== RSU1 (Ras suppressor protein 1) in Sus scrofa ==

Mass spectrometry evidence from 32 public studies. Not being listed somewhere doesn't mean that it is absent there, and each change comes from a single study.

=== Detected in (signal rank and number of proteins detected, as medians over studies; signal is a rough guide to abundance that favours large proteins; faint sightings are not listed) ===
• small intestine submucosa	rank 100 of 1300 (1 study)
• artery	rank 140 of 2100 (1 study)
• lung lower lobe	rank 350 of 3200 (1 study)
• lung	rank 330 of 2800 (2 studies, 150 to 510)
• lung	rank 430 of 4200 (2 studies, 240 to 620)
• lung upper lobe	rank 380 of 2900 (1 study)
• blood plasma	rank 240 of 1000 (1 study)
• heart	rank 380 of 2400 (1 study)
• jejunum (Sus scrofa domesticus with Porcine epidemic diarrhea virus)	rank 300 of 1300 (1 study)
• stomach fundus	rank 410 of 2400 (1 study)
• jejunum	rank 320 of 1300 (1 study)
• longissimus dorsi muscle	rank 660 of 5100 (1 study)
• heart	rank 380 of 1400 (1 study)
• breast	rank 490 of 2200 (1 study)
• pancreatic ductal organoids	rank 1200 of 8300 (1 study)
• vocal fold	rank 530 of 1600 (1 study)
• distal colon	rank 760 of 3200 (1 study)
• glomerulus	rank 500 of 1400 (1 study)
• heart left ventricle	rank 680 of 2400 (2 studies, 590 to 770)
• pancreas	rank 1400 of 6500 (2 studies)
• jejunum	rank 1000 of 3500 (1 study)
• cecum	rank 1100 of 3500 (1 study)
• liver	rank 1200 of 3700 (2 studies)
• endometrium	rank 1500 of 5100 (1 study)
• granulosa cells	rank 1200 of 3100 (1 study)
• kidney	rank 1300 of 3300 (1 study)
• peripheral blood mononuclear cells	rank 1300 of 2800 (1 study)
• fermented sausage (Sus scrofa with Lactococcus lactis)	rank 1100 of 1900 (1 study)
• airway leukocytes	rank 1200 of 2400 (1 study)
• stomach pylorus	rank 1400 of 3000 (1 study)
• cerebral cortex	rank 1800 of 4600 (1 study)
• duodenum	rank 1600 of 3500 (1 study)
• anterior pituitary cells	rank 2200 of 6400 (1 study)
• skeletal muscle	rank 1500 of 3000 (1 study)
• caudate nucleus	rank 2100 of 5100 (1 study)
• proximal colon	rank 1900 of 3500 (1 study)
• pituitary gland	rank 3500 of 6400 (1 study)

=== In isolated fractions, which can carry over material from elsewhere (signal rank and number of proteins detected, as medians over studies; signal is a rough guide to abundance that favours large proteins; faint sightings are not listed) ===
• stomach, decellularized extracellular matrix	rank 97 of 660 (1 study)
• small intestine, decellularized extracellular matrix	rank 130 of 730 (1 study)
• stomach, extracellular matrix	rank 120 of 560 (1 study)
• artery, decellularized extracellular matrix	rank 310 of 2400 (1 study)

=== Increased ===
• 240 days vs 60 days of age [backfat of Ningxiang barrow pigs]: 1.3x (n=3)
• 360 days vs 60 days of age [backfat of Ningxiang barrow pigs]: 1.4x (n=3)